== Arabidopsis thaliana EXPA9 Expansin-A9 ==

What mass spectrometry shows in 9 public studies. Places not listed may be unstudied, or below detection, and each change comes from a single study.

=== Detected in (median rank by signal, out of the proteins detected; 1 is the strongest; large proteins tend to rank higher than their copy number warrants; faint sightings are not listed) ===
- shoot; #2300 of 5300 (2 studies, 1200 to 3400)
- root; #2500 of 5700 (6 studies, 1100 to 5000)
- leaf; #2900 of 4300 (1 study)

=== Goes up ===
- 10 mM KNO3 vs 1 mM KNO3, in Col-0 wild type, in roots of 11-day-old Arabidopsis thaliana seedlings: 2.9× (n=4)
- 10 mM KNO3 vs 1 mM KNO3, in anac mutant, in roots of 11-day-old Arabidopsis thaliana seedlings: 2× (n=3)
- imbibed (48 h) vs after-ripened seeds, monosomal fraction, in seeds of Arabidopsis thaliana accession Col-0: quantified only in Col IM mono (n=3)

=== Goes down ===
- carbon starvation vs control with carbon, in atg5 knockout, in Arabidopsis thaliana plants: 2× (n=4)